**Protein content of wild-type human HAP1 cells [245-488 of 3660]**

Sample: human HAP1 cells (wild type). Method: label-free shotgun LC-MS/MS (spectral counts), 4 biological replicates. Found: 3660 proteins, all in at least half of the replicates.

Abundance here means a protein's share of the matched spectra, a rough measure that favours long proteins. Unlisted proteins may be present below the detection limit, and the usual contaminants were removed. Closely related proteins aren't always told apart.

| rank | symbol | description | share (%) |
| --- | --- | --- | --- |
| 245 | NOP58 | Nucleolar protein 58 | 0.08 |
| 246 | H2AC20/H2AC18 | Histone H2A type 2-C | 0.08 |
| 247 | DDX1 | ATP-dependent RNA helicase DDX1 | 0.08 |
| 248 | THOC2 | THO complex subunit 2 | 0.079 |
| 249 | ACAT1 | Acetyl-CoA acetyltransferase, mitochondrial | 0.079 |
| 250 | PHGDH | D-3-phosphoglycerate dehydrogenase | 0.079 |
| 251 | PHB2 | Prohibitin-2 | 0.078 |
| 252 | EEF1D | Elongation factor 1-delta | 0.078 |
| 253 | WARS1 | Tryptophan--tRNA ligase, cytoplasmic | 0.078 |
| 254 | PFKP | ATP-dependent 6-phosphofructokinase, platelet type | 0.078 |
| 255 | RCC2 | Protein RCC2 | 0.078 |
| 256 | MDC1 | Mediator of DNA damage checkpoint protein 1 | 0.077 |
| 257 | ETFA | Electron transfer flavoprotein subunit alpha, mitochondrial | 0.077 |
| 258 | ALYREF | THO complex subunit 4 | 0.077 |
| 259 | DARS1 | Aspartate--tRNA ligase, cytoplasmic | 0.077 |
| 260 | VCL | Vinculin | 0.077 |
| 261 | AKAP12 | A-kinase anchor protein 12 | 0.077 |
| 262 | ATIC | Bifunctional purine biosynthesis protein ATIC | 0.077 |
| 263 | COPB1 | Coatomer subunit beta | 0.077 |
| 264 | PRPF6 | Pre-mRNA-processing factor 6 | 0.077 |
| 265 | PRPF19 | Pre-mRNA-processing factor 19 | 0.077 |
| 266 | PDIA6 | Protein disulfide-isomerase A6 | 0.077 |
| 267 | PCBP1 | Poly(rC)-binding protein 1 | 0.076 |
| 268 | MCM3 | DNA replication licensing factor MCM3 | 0.076 |
| 269 | ATAD3B | ATPase family AAA domain-containing protein 3B | 0.076 |
| 270 | RPS4Y1/RPS4X/RPS4Y2 | Small ribosomal subunit protein eS4, Y isoform 1 | 0.076 |
| 271 | RPL8 | Large ribosomal subunit protein uL2 | 0.076 |
| 272 | HSPA4 | Heat shock 70 kDa protein 4 | 0.076 |
| 273 | MCM7 | DNA replication licensing factor MCM7 | 0.075 |
| 274 | SAFB | Scaffold attachment factor B1 | 0.075 |
| 275 | BOP1 | Ribosome biogenesis protein BOP1 | 0.075 |
| 276 | OAT | Ornithine aminotransferase, mitochondrial | 0.075 |
| 277 | HSD17B4 | Peroxisomal multifunctional enzyme type 2 | 0.075 |
| 278 | TOP1 | DNA topoisomerase 1 | 0.075 |
| 279 | HNRNPD | Heterogeneous nuclear ribonucleoprotein D0 | 0.075 |
| 280 | DLD | Dihydrolipoyl dehydrogenase, mitochondrial | 0.075 |
| 281 | NUP98 | Nuclear pore complex protein Nup98-Nup96 | 0.074 |
| 282 | DDX39B | Spliceosome RNA helicase DDX39B | 0.074 |
| 283 | TARS1 | Threonine--tRNA ligase 1, cytoplasmic | 0.074 |
| 284 | VPS35 | Vacuolar protein sorting-associated protein 35 | 0.074 |
| 285 | ACTN1 | Alpha-actinin-1 | 0.073 |
| 286 | SSRP1 | FACT complex subunit SSRP1 | 0.073 |
| 287 | LMNB2 | Lamin-B2 | 0.072 |
| 288 | GOT2 | Aspartate aminotransferase, mitochondrial | 0.072 |
| 289 | C1QBP | Complement component 1 Q subcomponent-binding protein, mitochondrial | 0.072 |
| 290 | SSB | Lupus La protein | 0.072 |
| 291 | SRSF1 | Serine/arginine-rich splicing factor 1 | 0.072 |
| 292 | URB1 | Nucleolar pre-ribosomal-associated protein 1 | 0.072 |
| 293 | AP2B1 | AP-2 complex subunit beta | 0.072 |
| 294 | CSDE1 | Cold shock domain-containing protein E1 | 0.072 |
| 295 | PGD | 6-phosphogluconate dehydrogenase, decarboxylating | 0.071 |
| 296 | EIF3D | Eukaryotic translation initiation factor 3 subunit D | 0.071 |
| 297 | STIP1 | Stress-induced-phosphoprotein 1 | 0.071 |
| 298 | SYNCRIP | Heterogeneous nuclear ribonucleoprotein Q | 0.071 |
| 299 | HK1 | Hexokinase-1 | 0.071 |
| 300 | PNPT1 | Polyribonucleotide nucleotidyltransferase 1, mitochondrial | 0.071 |
| 301 | RBM39 | RNA-binding protein 39 | 0.071 |
| 302 | CLUH | Clustered mitochondria protein homolog | 0.07 |
| 303 | ACAA2 | 3-ketoacyl-CoA thiolase, mitochondrial | 0.07 |
| 304 | RUVBL2 | RuvB-like 2 | 0.07 |
| 305 | SF3A3 | Splicing factor 3A subunit 3 | 0.069 |
| 306 | MCM5 | DNA replication licensing factor MCM5 | 0.069 |
| 307 | SMCHD1 | Structural maintenance of chromosomes flexible hinge domain-containing protein 1 | 0.069 |
| 308 | PRKCSH | Glucosidase 2 subunit beta | 0.069 |
| 309 | FSCN1 | Fascin | 0.069 |
| 310 | MTDH | Protein LYRIC | 0.069 |
| 311 | HNRNPUL2 | Heterogeneous nuclear ribonucleoprotein U-like protein 2 | 0.069 |
| 312 | EIF3E | Eukaryotic translation initiation factor 3 subunit E | 0.068 |
| 313 | WDR1 | WD repeat-containing protein 1 | 0.068 |
| 314 | DNMT1 | DNA (cytosine-5)-methyltransferase 1 | 0.068 |
| 315 | TBRG4 | FAST kinase domain-containing protein 4 | 0.068 |
| 316 | FTSJ3 | pre-rRNA 2'-O-ribose RNA methyltransferase FTSJ3 | 0.067 |
| 317 | DDX6 | Probable ATP-dependent RNA helicase DDX6 | 0.067 |
| 318 | EIF3M | Eukaryotic translation initiation factor 3 subunit M | 0.067 |
| 319 | TOP2B | DNA topoisomerase 2-beta | 0.067 |
| 320 | HADH | Hydroxyacyl-coenzyme A dehydrogenase, mitochondrial | 0.067 |
| 321 | IDH3A | Isocitrate dehydrogenase [NAD] subunit alpha, mitochondrial | 0.067 |
| 322 | SRRM2 | Serine/arginine repetitive matrix protein 2 | 0.067 |
| 323 | ME2 | NAD-dependent malic enzyme, mitochondrial | 0.067 |
| 324 | QARS1 | Glutamine--tRNA ligase | 0.067 |
| 325 | TPI1 | Triosephosphate isomerase | 0.067 |
| 326 | DDX42 | ATP-dependent RNA helicase DDX42 | 0.067 |
| 327 | HDAC2 | Histone deacetylase 2 | 0.067 |
| 328 | RPLP0/RPLP0P6 | Large ribosomal subunit protein uL10 | 0.066 |
| 329 | POLR2A | DNA-directed RNA polymerase II subunit RPB1 | 0.066 |
| 330 | UQCRC2 | Cytochrome b-c1 complex subunit 2, mitochondrial | 0.066 |
| 331 | RSL1D1 | Ribosomal L1 domain-containing protein 1 | 0.066 |
| 332 | RUVBL1 | RuvB-like 1 | 0.066 |
| 333 | RRM1 | Ribonucleoside-diphosphate reductase large subunit | 0.066 |
| 334 | SUPT5H | Transcription elongation factor SPT5 | 0.066 |
| 335 | CKAP4 | Cytoskeleton-associated protein 4 | 0.066 |
| 336 | U2SURP | U2 snRNP-associated SURP motif-containing protein | 0.066 |
| 337 | GEMIN5 | Gem-associated protein 5 | 0.066 |
| 338 | PUF60 | Poly(U)-binding-splicing factor PUF60 | 0.065 |
| 339 | UBR4 | E3 ubiquitin-protein ligase UBR4 | 0.065 |
| 340 | RBM14 | RNA-binding protein 14 | 0.065 |
| 341 | PNN | Pinin | 0.065 |
| 342 | RPL9 | Large ribosomal subunit protein uL6 | 0.065 |
| 343 | PRDX4 | Peroxiredoxin-4 | 0.065 |
| 344 | PSMC4 | 26S proteasome regulatory subunit 6B | 0.065 |
| 345 | FBL | rRNA 2'-O-methyltransferase fibrillarin | 0.065 |
| 346 | OGDH/OGDHL | 2-oxoglutarate dehydrogenase complex component E1 | 0.065 |
| 347 | LAP3 | Cytosol aminopeptidase | 0.065 |
| 348 | SMARCA2/SMARCA4 | SWI/SNF-related matrix-associated actin-dependent regulator of chromatin subfamily A member 2 | 0.064 |
| 349 | SETSIP/SET | Protein SETSIP | 0.064 |
| 350 | DDX18 | ATP-dependent RNA helicase DDX18 | 0.064 |
| 351 | GMPS | GMP synthase [glutamine-hydrolyzing] | 0.064 |
| 352 | IPO4 | Importin-4 | 0.064 |
| 353 | RPS15 | Small ribosomal subunit protein uS19 | 0.064 |
| 354 | MARS1 | Methionine--tRNA ligase, cytoplasmic | 0.064 |
| 355 | SNRNP70 | U1 small nuclear ribonucleoprotein 70 kDa | 0.064 |
| 356 | NOC4L | Nucleolar complex protein 4 homolog | 0.064 |
| 357 | PDHB | Pyruvate dehydrogenase E1 component subunit beta, mitochondrial | 0.063 |
| 358 | SRPRA | Signal recognition particle receptor subunit alpha | 0.063 |
| 359 | RBMXL2/RBMX/RBMXL3 | RNA-binding motif protein, X-linked-like-2 | 0.063 |
| 360 | WDR43 | WD repeat-containing protein 43 | 0.063 |
| 361 | SERBP1 | SERPINE1 mRNA-binding protein 1 | 0.063 |
| 362 | HCFC1/HCFC2 | Host cell factor 1 | 0.063 |
| 363 | PCNA | Proliferating cell nuclear antigen | 0.063 |
| 364 | NSDHL | Sterol-4-alpha-carboxylate 3-dehydrogenase, decarboxylating | 0.063 |
| 365 | SON | Protein SON | 0.063 |
| 366 | RPL6 | Large ribosomal subunit protein eL6 | 0.063 |
| 367 | GRSF1 | G-rich sequence factor 1 | 0.062 |
| 368 | PPIB | Peptidyl-prolyl cis-trans isomerase B | 0.062 |
| 369 | COPB2 | Coatomer subunit beta' | 0.062 |
| 370 | FARSB | Phenylalanine--tRNA ligase beta subunit | 0.062 |
| 371 | RPS3A | Small ribosomal subunit protein eS1 | 0.062 |
| 372 | UBA2 | SUMO-activating enzyme subunit 2 | 0.062 |
| 373 | PAICS | Bifunctional phosphoribosylaminoimidazole carboxylase/phosphoribosylaminoimidazole succinocarboxamide synthetase | 0.062 |
| 374 | SMU1 | WD40 repeat-containing protein SMU1 | 0.062 |
| 375 | PLS3 | Plastin-3 | 0.062 |
| 376 | CAP1 | Adenylyl cyclase-associated protein 1 | 0.062 |
| 377 | RPSA | Small ribosomal subunit protein uS2 | 0.062 |
| 378 | NUP107 | Nuclear pore complex protein Nup107 | 0.062 |
| 379 | BAZ1A | Bromodomain adjacent to zinc finger domain protein 1A | 0.061 |
| 380 | SERPINH1 | Serpin H1 | 0.061 |
| 381 | EIF5B | Eukaryotic translation initiation factor 5B | 0.061 |
| 382 | PYCR1 | Pyrroline-5-carboxylate reductase 1, mitochondrial | 0.061 |
| 383 | EIF4G2 | Eukaryotic translation initiation factor 4 gamma 2 | 0.061 |
| 384 | HNRNPUL1 | Heterogeneous nuclear ribonucleoprotein U-like protein 1 | 0.061 |
| 385 | RARS1 | Arginine--tRNA ligase, cytoplasmic | 0.061 |
| 386 | ZNF638 | Zinc finger protein 638 | 0.061 |
| 387 | USP9X | Ubiquitin carboxyl-terminal hydrolase 9X | 0.061 |
| 388 | POR | NADPH--cytochrome P450 reductase | 0.061 |
| 389 | HMGCS2/HMGCS1 | Hydroxymethylglutaryl-CoA synthase, mitochondrial | 0.061 |
| 390 | RPL7 | Large ribosomal subunit protein uL30 | 0.06 |
| 391 | EIF3L | Eukaryotic translation initiation factor 3 subunit L | 0.06 |
| 392 | BMS1 | Ribosome biogenesis protein BMS1 homolog | 0.06 |
| 393 | HADHB | Trifunctional enzyme subunit beta, mitochondrial | 0.06 |
| 394 | XPO5 | Exportin-5 | 0.06 |
| 395 | KPNA3 | Importin subunit alpha-4 | 0.06 |
| 396 | HNRNPH3 | Heterogeneous nuclear ribonucleoprotein H3 | 0.06 |
| 397 | PDHA1/PDHA2 | Pyruvate dehydrogenase E1 component subunit alpha, somatic form, mitochondrial | 0.059 |
| 398 | CTNNB1 | Catenin beta-1 | 0.059 |
| 399 | TRMT10C | tRNA methyltransferase 10 homolog C | 0.059 |
| 400 | EIF3I | Eukaryotic translation initiation factor 3 subunit I | 0.059 |
| 401 | RRP1B | Ribosomal RNA processing protein 1 homolog B | 0.059 |
| 402 | KDM1A | Lysine-specific histone demethylase 1A | 0.059 |
| 403 | SEC23A | Protein transport protein Sec23A | 0.059 |
| 404 | DDOST | Dolichyl-diphosphooligosaccharide--protein glycosyltransferase 48 kDa subunit | 0.059 |
| 405 | GNB1 | Guanine nucleotide-binding protein G(I)/G(S)/G(T) subunit beta-1 | 0.059 |
| 406 | YWHAZ | 14-3-3 protein zeta/delta | 0.059 |
| 407 | DNAJA1 | DnaJ homolog subfamily A member 1 | 0.058 |
| 408 | EIF2S1 | Eukaryotic translation initiation factor 2 subunit 1 | 0.058 |
| 409 | PSAT1 | Phosphoserine aminotransferase | 0.058 |
| 410 | EIF3F | Eukaryotic translation initiation factor 3 subunit F | 0.058 |
| 411 | CTNNA1/CTNNA3 | Catenin alpha-1 | 0.058 |
| 412 | RPL10/RPL10L | Large ribosomal subunit protein uL16 | 0.058 |
| 413 | ANP32A | Acidic leucine-rich nuclear phosphoprotein 32 family member A | 0.058 |
| 414 | TRIM25 | E3 ubiquitin/ISG15 ligase TRIM25 | 0.058 |
| 415 | NSUN2 | RNA cytosine C(5)-methyltransferase NSUN2 | 0.058 |
| 416 | SNRNP40 | U5 small nuclear ribonucleoprotein 40 kDa protein | 0.058 |
| 417 | MAP4 | Microtubule-associated protein 4 | 0.057 |
| 418 | DDX46 | Probable ATP-dependent RNA helicase DDX46 | 0.057 |
| 419 | STRAP | Serine-threonine kinase receptor-associated protein | 0.057 |
| 420 | RPL7A | Large ribosomal subunit protein eL8 | 0.057 |
| 421 | CEBPZ | CCAAT/enhancer-binding protein zeta | 0.057 |
| 422 | CLIC1 | Chloride intracellular channel protein 1 | 0.057 |
| 423 | HNRNPH2 | Heterogeneous nuclear ribonucleoprotein H2 | 0.057 |
| 424 | PRDX1 | Peroxiredoxin-1 | 0.057 |
| 425 | GNAI2 | Guanine nucleotide-binding protein G(i) subunit alpha-2 | 0.057 |
| 426 | DDX17 | Probable ATP-dependent RNA helicase DDX17 | 0.057 |
| 427 | RPS2 | Small ribosomal subunit protein uS5 | 0.057 |
| 428 | ABCF1 | ATP-binding cassette sub-family F member 1 | 0.056 |
| 429 | NCBP1 | Nuclear cap-binding protein subunit 1 | 0.056 |
| 430 | TUBB8B/TUBB | Tubulin beta 8B | 0.056 |
| 431 | KIF23 | Kinesin-like protein KIF23 | 0.056 |
| 432 | AK2 | Adenylate kinase 2, mitochondrial | 0.056 |
| 433 | ELAVL4/ELAVL2/ELAVL1 | ELAV-like protein 4 | 0.056 |
| 434 | STAG2 | Cohesin subunit SA-2 | 0.056 |
| 435 | PPA1 | Inorganic pyrophosphatase | 0.056 |
| 436 | GTPBP4 | GTP-binding protein 4 | 0.056 |
| 437 | ATP5F1C | ATP synthase F(1) complex subunit gamma, mitochondrial | 0.056 |
| 438 | HP1BP3 | Heterochromatin protein 1-binding protein 3 | 0.055 |
| 439 | EIF2S3/EIF2S3B | Eukaryotic translation initiation factor 2 subunit 3 | 0.055 |
| 440 | HACD3 | Very-long-chain (3R)-3-hydroxyacyl-CoA dehydratase 3 | 0.055 |
| 441 | ECPAS | Proteasome adapter and scaffold protein ECM29 | 0.055 |
| 442 | RAN | GTP-binding nuclear protein Ran | 0.055 |
| 443 | PPP1CA | Serine/threonine-protein phosphatase PP1-alpha catalytic subunit | 0.055 |
| 444 | SRRT | Serrate RNA effector molecule homolog | 0.055 |
| 445 | U2AF2 | Splicing factor U2AF 65 kDa subunit | 0.055 |
| 446 | PRDX3 | Thioredoxin-dependent peroxide reductase, mitochondrial | 0.055 |
| 447 | EZR | Ezrin | 0.054 |
| 448 | NAP1L1 | Nucleosome assembly protein 1-like 1 | 0.054 |
| 449 | NAA16/NAA15 | N-alpha-acetyltransferase 16, NatA auxiliary subunit | 0.054 |
| 450 | PES1 | Pescadillo homolog | 0.054 |
| 451 | LYAR | Cell growth-regulating nucleolar protein | 0.054 |
| 452 | ETF1 | Eukaryotic peptide chain release factor subunit 1 | 0.054 |
| 453 | ACTL8 | Actin-like protein 8 | 0.054 |
| 454 | CFL1 | Cofilin-1 | 0.054 |
| 455 | EIF3CL/EIF3C | Eukaryotic translation initiation factor 3 subunit C-like protein | 0.053 |
| 456 | GARS1 | Glycine--tRNA ligase | 0.053 |
| 457 | FUBP1 | Far upstream element-binding protein 1 | 0.053 |
| 458 | KIF5B | Kinesin-1 heavy chain | 0.053 |
| 459 | POLR1A | DNA-directed RNA polymerase I subunit RPA1 | 0.053 |
| 460 | NUDC | Nuclear migration protein nudC | 0.053 |
| 461 | RTCB | RNA-splicing ligase RtcB homolog | 0.053 |
| 462 | SFXN1 | Sideroflexin-1 | 0.053 |
| 463 | PELP1 | Proline-, glutamic acid- and leucine-rich protein 1 | 0.052 |
| 464 | PMPCB | Mitochondrial-processing peptidase subunit beta | 0.052 |
| 465 | RBM25 | RNA-binding protein 25 | 0.052 |
| 466 | DKC1 | H/ACA ribonucleoprotein complex subunit DKC1 | 0.052 |
| 467 | EXOSC10 | Exosome complex component 10 | 0.052 |
| 468 | SLC25A11 | Mitochondrial 2-oxoglutarate/malate carrier protein | 0.052 |
| 469 | GPC4 | Glypican-4 | 0.052 |
| 470 | UGGT2/UGGT1 | UDP-glucose:glycoprotein glucosyltransferase 2 | 0.052 |
| 471 | BUB3 | Mitotic checkpoint protein BUB3 | 0.052 |
| 472 | PSMA1 | Proteasome subunit alpha type-1 | 0.052 |
| 473 | PRDX2 | Peroxiredoxin-2 | 0.052 |
| 474 | RPL5 | Large ribosomal subunit protein uL18 | 0.052 |
| 475 | PUM3 | Pumilio homolog 3 | 0.052 |
| 476 | RNH1 | Ribonuclease inhibitor | 0.051 |
| 477 | DARS2 | Aspartate--tRNA ligase, mitochondrial | 0.051 |
| 478 | IGF2BP1 | Insulin-like growth factor 2 mRNA-binding protein 1 | 0.051 |
| 479 | CAPRIN1 | Caprin-1 | 0.051 |
| 480 | YARS1 | Tyrosine--tRNA ligase, cytoplasmic | 0.051 |
| 481 | NUP85 | Nuclear pore complex protein Nup85 | 0.051 |
| 482 | NDUFS1 | NADH-ubiquinone oxidoreductase 75 kDa subunit, mitochondrial | 0.051 |
| 483 | CLPX | ATP-dependent clpX-like chaperone, mitochondrial | 0.051 |
| 484 | NKRF | NF-kappa-B-repressing factor | 0.051 |
| 485 | ARF1 | ADP-ribosylation factor 1 | 0.051 |
| 486 | TUBB3 | Tubulin beta-3 chain | 0.051 |
| 487 | ATP6V1A | V-type proton ATPase catalytic subunit A | 0.051 |
| 488 | CAPZA1 | F-actin-capping protein subunit alpha-1 | 0.051 |